# Putative flagellar hook-associated protein (GDI1696), Gluconacetobacter diazotrophicus

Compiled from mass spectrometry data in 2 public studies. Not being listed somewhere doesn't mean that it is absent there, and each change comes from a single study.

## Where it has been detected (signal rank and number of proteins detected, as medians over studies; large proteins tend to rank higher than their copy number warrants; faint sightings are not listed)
cultured cells: rank 450 of 690 (1 study)

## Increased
3.5 mM zinc chloride (12 h) vs untreated [Gluconacetobacter diazotrophicus PAL5 cell cultures]: 1.9-fold (n=3)

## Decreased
2.5 mM CoCl2 vs untreated [Gluconacetobacter diazotrophicus PAL5 cells grown to exponential phase]: 5.6-fold (n=3)